# G2 and S phase-expressed protein 1 (Gtse1) in Mus musculus

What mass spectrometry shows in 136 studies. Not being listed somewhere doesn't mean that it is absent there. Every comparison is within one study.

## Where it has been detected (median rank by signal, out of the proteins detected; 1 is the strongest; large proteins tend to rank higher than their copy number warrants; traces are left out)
* CGR8 cells	rank 1200 of 6000 (1 study)
* induced regulatory T cells	rank 1000 of 3800 (1 study)
* E0771 cells	rank 1300 of 6000 (1 study)
* late 1-cell embryo	rank 1300 of 5200 (2 studies, 790 to 1800)
* B16-F10 cells	rank 1600 of 7400 (1 study)
* late 2-cell embryo	rank 1400 of 5200 (2 studies, 910 to 1800)
* Th17 cells	rank 1500 of 6000 (1 study)
* Pfa1 cells	rank 1300 of 4100 (1 study)
* full-grown oocytes	rank 1200 of 3200 (2 studies, 1000 to 1400)
* MII oocytes	rank 1600 of 5200 (3 studies, 940 to 2100)
* gastruloids	rank 1700 of 5000 (1 study)
* embryonic stem cells	rank 1700 of 5000 (24 studies, middle half 1500 to 2200)
* muscle stem cells	rank 2000 of 6900 (1 study)
* ML-1 cells	rank 2200 of 7000 (1 study)
* round spermatids	rank 2200 of 7000 (1 study)
* neural stem cells	rank 2100 of 6000 (2 studies, 2100 to 2200)
* blastocyst	rank 2000 of 5100 (2 studies, 1600 to 2300)
* pre-B cells	rank 1600 of 3100 (1 study)
* mammary tumor cells	rank 1500 of 2700 (1 study)
* spermatocytes	rank 2400 of 7000 (1 study)
* MH22a cells	rank 2300 of 6300 (1 study)
* fetal liver HSPCs	rank 1900 of 3800 (1 study)
* tenocytes	rank 2400 of 6200 (1 study)
* spermatogonia	rank 2400 of 5900 (2 studies, 2200 to 2700)
* oocytes	rank 1900 of 3600 (3 studies, 770 to 2000)
* lymph node T cells	rank 2700 of 7000 (1 study)
* Th2 cells	rank 2800 of 7200 (2 studies, 2200 to 3400)
* 1-cell embryo	rank 1700 of 2500 (1 study)
* embryo	rank 2400 of 5400 (2 studies, 1800 to 3100)
* mini-oocytes	rank 2600 of 6000 (1 study)
* pluripotent stem cells	rank 2800 of 7000 (1 study)
* MutuDC cells	rank 2700 of 6400 (1 study)
* cytotoxic T cells	rank 3000 of 6600 (5 studies, 2700 to 3600)
* CD8+ T cells	rank 3200 of 6900 (6 studies, 2100 to 4300)
* NIH-3T3 cells	rank 2900 of 5700 (3 studies, 2500 to 3000)
* Hepa 1-6 cells	rank 3100 of 6100 (2 studies, 2900 to 3300)
* embryonic fibroblasts	rank 3400 of 6800 (14 studies, middle half 2800 to 4400)
* head	rank 3400 of 5800 (1 study)
* posterior presomitic mesoderm	rank 3800 of 7400 (1 study)
* T cells	rank 3800 of 7400 (1 study)
* LLC cells	rank 3300 of 5500 (1 study)
* anterior presomitic mesoderm	rank 3900 of 7500 (1 study)
* pancreatic cancer organoids	rank 3300 of 5100 (1 study)
* lung adenocarcinoma cells	rank 3500 of 5500 (1 study)
* somites	rank 4100 of 7500 (1 study)
* γδT17 cells	rank 3700 of 6100 (1 study)
* cancer-associated fibroblasts	rank 3500 of 5500 (1 study)
* spinal cord neural stem cells	rank 3500 of 5400 (1 study)
* CD4+ T cells	rank 4200 of 7400 (2 studies, 4000 to 4400)
* Ba/F3 cells	rank 3700 of 5700 (1 study)
* mast cells	rank 4000 of 6600 (1 study)
* Neuro-2a cells	rank 4200 of 7200 (2 studies, 3600 to 4800)
* J774A.1 cells	rank 3900 of 5900 (1 study)
* BV-2 cells	rank 4400 of 7100 (2 studies, 3400 to 5400)
* bone marrow-derived macrophages	rank 4200 of 6300 (3 studies, 3700 to 4400)
* spinal cord stem cell cultures	rank 4700 of 7700 (1 study)
* testis	rank 5000 of 8600 (3 studies, 4700 to 6300)
* blood progenitor cells	rank 5200 of 8300 (1 study)
* B cells	rank 4900 of 7500 (1 study)
* C2C12 cells	rank 4900 of 7200 (1 study)
* hepatoma cells	rank 5500 of 8600 (1 study)
* IMG microglial cells	rank 5500 of 8300 (1 study)

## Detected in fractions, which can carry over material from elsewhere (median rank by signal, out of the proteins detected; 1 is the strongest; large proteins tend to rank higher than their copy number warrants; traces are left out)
* embryonic stem cells, mitotic chromosomes	rank 380 of 3100 (1 study)
* embryonic stem cells, nuclear extract	rank 760 of 3800 (1 study)
* embryonic stem cells, chromatin	rank 920 of 3500 (2 studies, 770 to 1100)
* stem cells, chromatin	rank 1200 of 4300 (1 study)
* embryonic stem cells, nucleus	rank 1500 of 6700 (1 study)
* pluripotent stem cells, chromatin	rank 1500 of 5600 (1 study)

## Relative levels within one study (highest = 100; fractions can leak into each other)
* late 1-cell embryo 100, MII oocytes 92, late 2-cell embryo 89, 4-cell embryo 67, down to 8-cell embryo 46

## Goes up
* anti-CD40 + IL-4 (40 h) vs naive, in B cells purified from lymph nodes of adult C57BL/6 mice: quantified only in CD40 + IL-4 (n=3)
* anti-IgM (40 h) vs naive, in B cells purified from lymph nodes of adult C57BL/6 mice: quantified only in IgM (n=3)
* anti-IgM + anti-CD40 (40 h) vs naive, in B cells purified from lymph nodes of adult C57BL/6 mice: quantified only in IgM + CD40 (n=3)
* anti-IgM + anti-CD40 + IL-4 (40 h) vs naive, in B cells purified from lymph nodes of adult C57BL/6 mice: quantified only in IgM + CD40 + IL-4 (n=3)
* anti-IgM + IL-4 (40 h) vs naive, in B cells purified from lymph nodes of adult C57BL/6 mice: quantified only in IgM + IL-4 (n=3)
* Acly shRNA knockdown vs control, in mouse C3H10T1/2 cells: 1.6x (n=3)
* CD3/CD28 activation for 24 h vs non-stimulated, empty vector, in primary CD4+ T cells from mice transduced with an empty vector: 2.3x (n=4)
* CD3/CD28 activation for 48 h vs non-stimulated, empty vector, in primary CD4+ T cells from mice transduced with an empty vector: 1.9x (n=4)
* late G1 (high phospho-Rb) vs G0/early G1 (low phospho-Rb), in activated OT-1 CD8 T cells expanded in culture from mouse lymph nodes, fixed and sorted by cell cycle phase: 2.7x (n=3)
* S phase vs late G1 phase, in activated OT-1 CD8 T cells expanded in culture from mouse lymph nodes, fixed and sorted by cell cycle phase: 3.2x (n=3)
* G2 and M phase vs late G1 phase, in activated OT-1 CD8 T cells expanded in culture from mouse lymph nodes, fixed and sorted by cell cycle phase: 4.5x (n=3)
* Usp30 knockout vs wild type, IL-2 maintained, in in vitro activated cytotoxic T lymphocytes from mouse, maintained in IL-2: 2.1x (n=4)
* Usp30 knockout vs wild type, both restimulated with anti-CD3 for 4.5 h, in in vitro activated cytotoxic T lymphocytes from mouse, maintained in IL-2: 1.9x (n=4)
* Usp30 knockout vs wild type, both restimulated with anti-CD3 for 4.5 h plus cycloheximide, in in vitro activated cytotoxic T lymphocytes from mouse, maintained in IL-2: 1.9x (n=4)
* 2iL to serum/LIF for 1 day vs 2iL, in mouse E14Tg2a embryonic stem cells: 1.8x (n=3)
* G2 and M phase vs G1 phase, in mouse E14 embryonic stem cells, fixed and sorted by cell cycle phase: 3.2x (n=3)
* epiblast-like cells (48 h differentiation) vs naive embryonic stem cells, both wild type, in epiblast-like cells differentiated for 48 h from mouse J1 embryonic stem cells vs naive mouse J1 embryonic stem cells cultured in 2i/LIF: 1.7x (n=3)
* hypoxia (10% O2) 24 h vs normoxia, in mouse HL-1 cardiomyocyte cells: 8.6x (n=3)
* low arginine vs normal arginine medium, both with GCN2iB, in mouse MBEC4 brain microvascular endothelial cells: 2.7x (n=3)
* GCN2iB vs DMSO, in low arginine medium, in mouse MBEC4 brain microvascular endothelial cells: 2.1x (n=3)
* osmotic stress (sucrose 450 mosm/L, 24 h) vs control medium, both mock transfected, in mouse embryonic fibroblast (MEF) cells: 2.6x (n=5)
* osmotic stress (sucrose 450 mosm/L, 24 h) vs control medium, both Bpgm knockdown, in mouse embryonic fibroblast (MEF) cells: 2.5x (n=5)
* Ndufs4 knockout vs non-targeting control, in allograft tumors of mouse melanoma cells grown in C57BL/6 mice: 1.4x (n=4)
* Erk1 R84S vs wild-type Erk1, day 3, in NIH3T3 mouse fibroblast stable clones expressing human Erk1: 2.9x (n=3)
* S phase vs G1 phase, in mouse NIH3T3 fibroblasts, fixed and sorted by cell cycle phase: 5.2x (n=4)
* G2 and M phase vs G1 phase, in mouse NIH3T3 fibroblasts, fixed and sorted by cell cycle phase: 11x (n=4)
* Psmb7 knockout vs ROSA control knockout, both stimulated with LPS, in RAW264.7-Dox-Cas9 mouse macrophage cells with Cas9 induced by doxycycline: 1.6x (n=3)
* hypoxia vs normoxia, wild type, in murine T cells: 2.2x (n=4)
* Mov10l1 conditional knockout vs littermate control, in testes of adult mice: 2.7x (n=5)

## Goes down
* Eif4a1 knockout vs wild type, in splenic B cells from Cd23-cre mice activated for 24 h on CD40L-expressing feeder cells with IL-4: 3x (n=3)
* Myc knockout vs control, in splenic follicular B cells from mice, sorted and activated in culture with anti-IgM and IL-4 for 24 h: quantified only in Control (n=3)
* rapamycin vs no rapamycin, both with anti-IgM + anti-CD40 + IL-4, in primary B cells from mouse lymph nodes, activated in culture: quantified only in IgM+CD40+IL-4 (n=3)
* TLR9 ligand added vs none, in Rock1 knockout B cells stimulated with anti-IgM and anti-CD40, in splenic CD23+ B cells from mice, purified and stimulated in vitro: 1.4x (n=4)
* 5 uM corticosterone (24 h) vs medium control, in mouse brain endothelial bEnd.3 cells: 1.6x (n=5)
* blastocyst vs full-grown oocyte, in blastocysts from C57BL/6J female x PWK/PhJ male mice, cultured in vitro from 8-cell embryos vs full-grown oocytes of C57BL/6J female mice: 2.2x (n=2)
* 4 weeks vs 1 week of age, in brain of C57BL/6J mice: 1.8x (n=9)
* SGC-0946 vs DMSO, in mouse CD8 T cells activated and expanded in culture for 8 days: 2x (n=4)
* Foxk1 knockout vs wild type, CD3/CD28 stimulation for 24 h, in CD8+ T cells from wild-type mice: 1.6x (n=4)
* cycloheximide (12 h) vs untreated (12 h), in cultured early preimplantation embryos of mice: 3.3x (n=2)
* Lonp1 siRNA knockdown (48 h) vs non-targeting siRNA, in immortalized mouse embryonic fibroblasts: quantified only in control (n=3)
* Clpp knockout plus Lonp1 knockdown vs control, in immortalized mouse embryonic fibroblasts: quantified only in control (n=3)
* Lonp1 siRNA knockdown vs non-targeting siRNA, both in Clpp knockout cells, in immortalized mouse embryonic fibroblasts: quantified only in CLPP KO (n=3)
* 72 h of epiblast-like cell induction vs untreated, in mouse embryonic stem cells (E14TG2a) differentiated towards epiblast-like cells: 1.6x (n=4)
* 120 h vs 0 h, in mouse embryonic stem cell-derived gastruloids: 1.5x (n=3)
* 72 h vs 0 h, in mouse embryonic stem cell-derived gastruloids: 1.8x (n=3)
* 96 h vs 0 h, in mouse embryonic stem cell-derived gastruloids: 2.1x (n=3)
* 4 weeks vs 1 week of age, in kidney of C57BL/6J mice: 1.6x (n=10)
* 450 mOsm/l medium vs 350 mOsm/l control, both at 37 °C, in quiescent primary lung fibroblasts from mice, grown to confluence in culture: 2x (n=2)
* 32 °C vs 37 °C, both in 350 mOsm/l medium, in quiescent primary lung fibroblasts from mice, grown to confluence in culture: 2.6x (n=2)
* Neisseria OMVs (50 µg/mL, 24 h) vs PBS, in mouse macrophages in culture: 2.2x (n=3)
* IL-4 and IL-33 vs untreated, in cultured primary mouse mast cells: 1.7x (n=4)
* IgE, IL-4 and IL-33 vs untreated, in cultured primary mouse mast cells: 2.7x (n=4)
* 4F mini-oocytes (day 21) vs in vivo fully grown oocytes, in oocyte-like cells (mini-oocytes) induced in culture from mouse embryonic stem cells vs fully grown oocytes collected from ovaries of mice: 5x (n=3)
* 8F mini-oocytes (day 21) vs in vivo fully grown oocytes, in oocyte-like cells (mini-oocytes) induced in culture from mouse embryonic stem cells vs fully grown oocytes collected from ovaries of mice: 7.1x (n=3)
* day 3 vs day 1 after plating, wild-type Erk1, in NIH3T3 mouse fibroblast stable clones expressing human Erk1: 10x (n=3)
* day 3 vs day 1 after plating, Erk1 R84S, in NIH3T3 mouse fibroblast stable clones expressing human Erk1: 3.3x (n=3)
* day 3 vs day 1 after plating, Erk1 R84H, in NIH3T3 mouse fibroblast stable clones expressing human Erk1: 5.6x (n=3)
* round spermatids vs late diplotene spermatocytes, in sorted male germ cells from mouse testis: 2.5x (n=3)
* 4 weeks vs 1 week of age, in spleen of C57BL/6J mice: 2.3x (n=10)
* fluvastatin pre-treatment vs none, both LPS + IL-4 in normal medium, in splenic B cells from adult C57BL/6J mice: 2.4x (n=4)
* fluvastatin pre-treatment vs none, both LPS + IL-4 in cholesterol-free medium, in splenic B cells from adult C57BL/6J mice: 2.7x (n=4)

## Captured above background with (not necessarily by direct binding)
* Zbtb2-FLAG pull-down vs untagged wild-type control pull-down, in anti-FLAG pull-downs from nuclear lysates of mouse E14 embryonic stem cells grown in serum-LIF for 48 h: 2.6x (n=3)
* BIN1 isoform 1-TurboID vs cytosolic TurboID proximity labeling, in streptavidin pull-downs of TurboID-biotinylated proteins from mouse N2a neuroblastoma cells stably expressing TurboID, labelled with 50 µM biotin for 30 min: 2.9x (n=3)

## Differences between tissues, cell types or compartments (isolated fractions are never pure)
* BFP-positive vs reporter-negative cells, in FACS-sorted cells from mouse embryonic stem cell-derived gastruloids: 1.8x higher (n=3)
* RFP-positive vs reporter-negative cells, in FACS-sorted cells from mouse embryonic stem cell-derived gastruloids: 1.5x lower (n=3)

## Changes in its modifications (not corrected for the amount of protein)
* S139 phosphorylation (Q8R080): EPO vs untreated, wild-type JAK2, in mouse Ba/F3 pro-B cells expressing JAK2: 2.3x higher (n=4)
* S139 phosphorylation (Q8R080): Ybx1 shRNA knockdown vs non-targeting shRNA, in mouse Ba/F3 pro-B cells expressing JAK2 V617F: 1.6x lower (n=4)
* S139 phosphorylation (Q8R080): 32 °C vs 37 °C, both in 350 mOsm/l medium, in quiescent primary lung fibroblasts from mice, grown to confluence in culture: 2x lower (n=2)
* S257 phosphorylation (Q8R080): 5 min of epiblast-like cell induction vs untreated, in mouse embryonic stem cells (E14TG2a) differentiated towards epiblast-like cells: 9x higher (n=4)
* S257 phosphorylation (Q8R080): 30 min of epiblast-like cell induction vs untreated, in mouse embryonic stem cells (E14TG2a) differentiated towards epiblast-like cells: 4.1x higher (n=4)
* S311 phosphorylation (Q8R080): 4OHT induction of cRAF-ErT2 (2 h) vs non-induced, both with DMSO, in Erk1-knockout, Erk2-null mouse embryonic stem cells expressing analogue-sensitive Erk2 Q103A and inducible cRAF-ErT2: 3.9x higher (n=3)
* S311 phosphorylation (Q8R080): 1-NM-PP1 vs DMSO pretreatment, both with 4OHT induction, in Erk1-knockout, Erk2-null mouse embryonic stem cells expressing analogue-sensitive Erk2 Q103A and inducible cRAF-ErT2: 2.9x lower (n=3)
* S313 phosphorylation (Q8R080): etoposide (0.5 µM, 4 h) vs untreated, in mouse embryonic stem cells grown in SILAC medium: 1.5x higher (n=2)
* S315 phosphorylation (Q8R080): 72 h of epiblast-like cell induction vs untreated, in mouse embryonic stem cells (E14TG2a) differentiated towards epiblast-like cells: quantified only in 0 min (n=4)
* S318 phosphorylation (Q8R080): ruxolitinib and EPO vs EPO alone, wild-type JAK2, in mouse Ba/F3 pro-B cells expressing JAK2: quantified only in WT RUX+EPO (n=4)
* S398 phosphorylation (Q8R080): 72 h of epiblast-like cell induction vs untreated, in mouse embryonic stem cells (E14TG2a) differentiated towards epiblast-like cells: 2x lower (n=4)
* S398 phosphorylation (Q8R080): 4OHT induction of cRAF-ErT2 (2 h) vs non-induced, both with DMSO, in Erk1-knockout, Erk2-null mouse embryonic stem cells expressing analogue-sensitive Erk2 Q103A and inducible cRAF-ErT2: 1.7x higher (n=3)
* S398 phosphorylation (Q8R080): day 3 vs day 1 after plating, Erk1 R84H, in mouse NIH3T3 cell clones stably expressing human Erk1: 5.9x lower (n=3)
* S434 phosphorylation (Q8R080): 4OHT induction of cRAF-ErT2 (2 h) vs non-induced, both with DMSO, in Erk1-knockout, Erk2-null mouse embryonic stem cells expressing analogue-sensitive Erk2 Q103A and inducible cRAF-ErT2: 1.8x higher (n=3)
* S434 phosphorylation (Q8R080): 1-NM-PP1 vs DMSO pretreatment, both with 4OHT induction, in Erk1-knockout, Erk2-null mouse embryonic stem cells expressing analogue-sensitive Erk2 Q103A and inducible cRAF-ErT2: 1.9x lower (n=3)
* S434 phosphorylation (Q8R080): Fgfr2 lacking exon 18 vs full-length Fgfr2, in mouse NMuMG mammary epithelial cells stably expressing the indicated construct: 1.8x higher (n=4)
* S460 phosphorylation (Q8R080): 72 h of epiblast-like cell induction vs untreated, in mouse embryonic stem cells (E14TG2a) differentiated towards epiblast-like cells: 2.6x lower (n=4)
* S476 phosphorylation (Q8R080): 4OHT induction of cRAF-ErT2 (2 h) vs non-induced, both with DMSO, in Erk1-knockout, Erk2-null mouse embryonic stem cells expressing analogue-sensitive Erk2 Q103A and inducible cRAF-ErT2: 6.7x higher (n=3)
* S476 phosphorylation (Q8R080): 1-NM-PP1 vs DMSO pretreatment, both with 4OHT induction, in Erk1-knockout, Erk2-null mouse embryonic stem cells expressing analogue-sensitive Erk2 Q103A and inducible cRAF-ErT2: 4x lower (n=3)
* S476 phosphorylation (UID33244): 1 Gy X-rays vs unirradiated, 4 h after irradiation, in Xrcc5 (Ku80) knockout cells, in Xrcc5 (Ku80) knockout mouse IB10 embryonic stem cells: 5.9x higher (n=4)
* S476 phosphorylation (Q8R080): Fgfr2 lacking exon 18 overexpression vs GFP, in mouse NMuMG mammary epithelial cells stably expressing the indicated construct: quantified only in Fgfr2-dE18 (n=4)
* S476 phosphorylation (Q8R080): Fgfr2 lacking exon 18 vs full-length Fgfr2, in mouse NMuMG mammary epithelial cells stably expressing the indicated construct: quantified only in Fgfr2-dE18 (n=4)
* S476 phosphorylation (Q8R080): Fgfr2 lacking exon 18 fused to Bicc1 vs full-length Fgfr2 fused to Bicc1, in mouse NMuMG mammary epithelial cells stably expressing the indicated construct: 4x higher (n=3)
* S493 phosphorylation (Q8R080): 4OHT induction of cRAF-ErT2 (2 h) vs non-induced, both with DMSO, in Erk1-knockout, Erk2-null mouse embryonic stem cells expressing analogue-sensitive Erk2 Q103A and inducible cRAF-ErT2: 2.9x higher (n=3)
* S493 phosphorylation (Q8R080): 1-NM-PP1 vs DMSO pretreatment, both with 4OHT induction, in Erk1-knockout, Erk2-null mouse embryonic stem cells expressing analogue-sensitive Erk2 Q103A and inducible cRAF-ErT2: 2.9x lower (n=3)
* S534 phosphorylation (Q8R080): etoposide (0.5 µM, 4 h) vs untreated, in mouse embryonic stem cells grown in SILAC medium: 4.4x lower (n=2)
* S541 phosphorylation (Q8R080): etoposide (0.5 µM, 4 h) vs untreated, in mouse embryonic stem cells grown in SILAC medium: 5.6x lower (n=2)
* S599 phosphorylation (Q8R080): etoposide (0.5 µM, 4 h) vs untreated, in mouse embryonic stem cells grown in SILAC medium: 1.7x higher (n=2)
* S66 phosphorylation (Q8R080): 4OHT induction of cRAF-ErT2 (2 h) vs non-induced, both with DMSO, in Erk1-knockout, Erk2-null mouse embryonic stem cells expressing analogue-sensitive Erk2 Q103A and inducible cRAF-ErT2: 3x higher (n=3)
* S66 phosphorylation (Q8R080): 1-NM-PP1 vs DMSO pretreatment, both with 4OHT induction, in Erk1-knockout, Erk2-null mouse embryonic stem cells expressing analogue-sensitive Erk2 Q103A and inducible cRAF-ErT2: 2.8x lower (n=3)
* S68 phosphorylation (Q8R080): JAK2 V617F vs wild-type JAK2, both untreated, in mouse Ba/F3 pro-B cells expressing JAK2: 3x higher (n=4)
* S68 phosphorylation (Q8R080): HBSS starvation (1 h) vs fed DMEM, in ULK1-re-expressing cells, in ULK1/ULK2 double knockout mouse embryonic fibroblasts: 2.4x lower (n=5)
* S68 phosphorylation (Q8R080): 5 min of epiblast-like cell induction vs untreated, in mouse embryonic stem cells (E14TG2a) differentiated towards epiblast-like cells: 5.2x higher (n=4)
* S68 phosphorylation (Q8R080): 30 min of epiblast-like cell induction vs untreated, in mouse embryonic stem cells (E14TG2a) differentiated towards epiblast-like cells: 3.2x higher (n=4)
* S68 phosphorylation (Q8R080): 1 h of epiblast-like cell induction vs untreated, in mouse embryonic stem cells (E14TG2a) differentiated towards epiblast-like cells: 2.9x higher (n=4)
* S68 phosphorylation (Q8R080): 4OHT induction of cRAF-ErT2 (2 h) vs non-induced, both with DMSO, in Erk1-knockout, Erk2-null mouse embryonic stem cells expressing analogue-sensitive Erk2 Q103A and inducible cRAF-ErT2: 2.7x higher (n=3)
* S68 phosphorylation (Q8R080): 1-NM-PP1 vs DMSO pretreatment, both with 4OHT induction, in Erk1-knockout, Erk2-null mouse embryonic stem cells expressing analogue-sensitive Erk2 Q103A and inducible cRAF-ErT2: 2.2x lower (n=3)
* S68 phosphorylation (Q8R080): p38a deletion (4-hydroxytamoxifen) vs ethanol vehicle, in mouse mammary tumour cells with a conditional p38a (Mapk14) allele, SILAC-labelled cultures, phosphopeptide-enriched: 2.6x higher (n=7)
* S68 phosphorylation (Q8R080): day 3 vs day 1 after plating, wild-type Erk1, in mouse NIH3T3 cell clones stably expressing human Erk1: 5.2x lower (n=3)
* S68 phosphorylation (Q8R080): day 3 vs day 1 after plating, Erk1 R84S, in mouse NIH3T3 cell clones stably expressing human Erk1: 5.3x lower (n=3)
* S68 phosphorylation (Q8R080): Fgfr2 lacking exon 18 vs full-length Fgfr2, in mouse NMuMG mammary epithelial cells stably expressing the indicated construct: 1.8x higher (n=4)
* S720 phosphorylation (Q8R080): JAK2 V617F vs wild-type JAK2, both untreated, in mouse Ba/F3 pro-B cells expressing JAK2: quantified only in WT untreated (n=4)
* S720 phosphorylation (Q8R080): MEK inhibitor vs DMSO, in mouse Ba/F3 pro-B cells expressing JAK2 V617F: 3.1x lower (n=4)
* S720 phosphorylation (Q8R080): 72 h of epiblast-like cell induction vs untreated, in mouse embryonic stem cells (E14TG2a) differentiated towards epiblast-like cells: 2x lower (n=4)
* S726 phosphorylation (Q8R080): JAK2 V617F vs wild-type JAK2, both untreated, in mouse Ba/F3 pro-B cells expressing JAK2: 3.5x lower (n=4)
* S726 phosphorylation (Q8R080): MEK inhibitor vs DMSO, in mouse Ba/F3 pro-B cells expressing JAK2 V617F: 3x lower (n=4)
* S726 phosphorylation (Q8R080): quizartinib (24 h) vs untreated, in mouse Ba/F3 cells expressing FLT3-ITD with the insertion in the juxtamembrane domain: 3.3x lower (n=4)
* S726 phosphorylation (Q8R080): quizartinib (24 h) vs untreated, in mouse Ba/F3 cells expressing FLT3-ITD with the insertion in the tyrosine kinase domain: 3.9x lower (n=4)
* S726 phosphorylation (Q8R080): 72 h of epiblast-like cell induction vs untreated, in mouse embryonic stem cells (E14TG2a) differentiated towards epiblast-like cells: 1.9x lower (n=4)
* S73 phosphorylation (Q8R080): JAK2 V617F vs wild-type JAK2, both untreated, in mouse Ba/F3 pro-B cells expressing JAK2: 2.8x higher (n=4)
* S73 phosphorylation (Q8R080): EPO vs untreated, wild-type JAK2, in mouse Ba/F3 pro-B cells expressing JAK2: 2.6x higher (n=4)
* S73 phosphorylation (Q8R080): ruxolitinib and EPO vs EPO alone, wild-type JAK2, in mouse Ba/F3 pro-B cells expressing JAK2: 1.8x lower (n=4)
* S73 phosphorylation (Q8R080): MEK inhibitor vs DMSO, in mouse Ba/F3 pro-B cells expressing JAK2 V617F: 1.9x lower (n=4)
* S73 phosphorylation (Q8R080): 5 min of epiblast-like cell induction vs untreated, in mouse embryonic stem cells (E14TG2a) differentiated towards epiblast-like cells: 6.1x higher (n=4)
* S73 phosphorylation (Q8R080): 30 min of epiblast-like cell induction vs untreated, in mouse embryonic stem cells (E14TG2a) differentiated towards epiblast-like cells: 3.6x higher (n=4)
* S73 phosphorylation (Q8R080): 1 h of epiblast-like cell induction vs untreated, in mouse embryonic stem cells (E14TG2a) differentiated towards epiblast-like cells: 3.1x higher (n=4)
* S73 phosphorylation (Q8R080): etoposide (0.5 µM, 4 h) vs untreated, in mouse embryonic stem cells grown in SILAC medium: 2.6x lower (n=2)
* S73 phosphorylation (Q8R080): 4OHT induction of cRAF-ErT2 (2 h) vs non-induced, both with DMSO, in Erk1-knockout, Erk2-null mouse embryonic stem cells expressing analogue-sensitive Erk2 Q103A and inducible cRAF-ErT2: 3.3x higher (n=3)
* S73 phosphorylation (Q8R080): 1-NM-PP1 vs DMSO pretreatment, both with 4OHT induction, in Erk1-knockout, Erk2-null mouse embryonic stem cells expressing analogue-sensitive Erk2 Q103A and inducible cRAF-ErT2: 2.8x lower (n=3)
* T107 phosphorylation (Q8R080): etoposide (0.5 µM, 4 h) vs untreated, in mouse embryonic stem cells grown in SILAC medium: 6.9x lower (n=2)
* T406 phosphorylation (Q8R080): 72 h of epiblast-like cell induction vs untreated, in mouse embryonic stem cells (E14TG2a) differentiated towards epiblast-like cells: 2.4x lower (n=4)
* T406 phosphorylation (Q8R080): etoposide (0.5 µM, 4 h) vs untreated, in mouse embryonic stem cells grown in SILAC medium: 1.6x lower (n=2)
* T406 phosphorylation (Q8R080): 4OHT induction of cRAF-ErT2 (2 h) vs non-induced, both with DMSO, in Erk1-knockout, Erk2-null mouse embryonic stem cells expressing analogue-sensitive Erk2 Q103A and inducible cRAF-ErT2: 1.6x higher (n=3)
* T406 phosphorylation (UID64353): 1 Gy X-rays vs unirradiated, 0.5 h after irradiation, in mouse IB10 embryonic stem cells: 1.5x lower (n=6)
* T420 phosphorylation (Q8R080): etoposide (0.5 µM, 4 h) vs untreated, in mouse embryonic stem cells grown in SILAC medium: 4.8x lower (n=2)
* T465 phosphorylation (Q8R080): 72 h of epiblast-like cell induction vs untreated, in mouse embryonic stem cells (E14TG2a) differentiated towards epiblast-like cells: 2.3x lower (n=4)
* T71 phosphorylation (Q8R080): 4OHT induction of cRAF-ErT2 (2 h) vs non-induced, both with DMSO, in Erk1-knockout, Erk2-null mouse embryonic stem cells expressing analogue-sensitive Erk2 Q103A and inducible cRAF-ErT2: 3.3x higher (n=3)
* T71 phosphorylation (Q8R080): 1-NM-PP1 vs DMSO pretreatment, both with 4OHT induction, in Erk1-knockout, Erk2-null mouse embryonic stem cells expressing analogue-sensitive Erk2 Q103A and inducible cRAF-ErT2: 3x lower (n=3)
* T76 phosphorylation (Q8R080): 4OHT induction of cRAF-ErT2 (2 h) vs non-induced, both with DMSO, in Erk1-knockout, Erk2-null mouse embryonic stem cells expressing analogue-sensitive Erk2 Q103A and inducible cRAF-ErT2: 3.2x higher (n=3)
* T76 phosphorylation (Q8R080): 1-NM-PP1 vs DMSO pretreatment, both with 4OHT induction, in Erk1-knockout, Erk2-null mouse embryonic stem cells expressing analogue-sensitive Erk2 Q103A and inducible cRAF-ErT2: 2.6x lower (n=3)
* Y435 phosphotyrosine (Q8R080): Fgfr2 lacking exon 18 vs full-length Fgfr2, in mouse NMuMG mammary epithelial cells stably expressing the indicated construct: 1.9x lower (n=3)